psma6l (Proteasome subunit alpha type), Danio rerio

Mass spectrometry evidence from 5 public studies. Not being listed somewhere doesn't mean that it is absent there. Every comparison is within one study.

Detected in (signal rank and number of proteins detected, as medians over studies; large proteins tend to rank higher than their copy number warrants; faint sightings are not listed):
  gut  rank 240 of 480 (1 study)
  PAC2 cells  rank 930 of 6400 (1 study)
  liver  rank 1800 of 5200 (1 study)
  sperm  rank 2100 of 4700 (1 study)
  atrium  rank 2400 of 5300 (1 study)
  ventricle  rank 2600 of 5000 (1 study)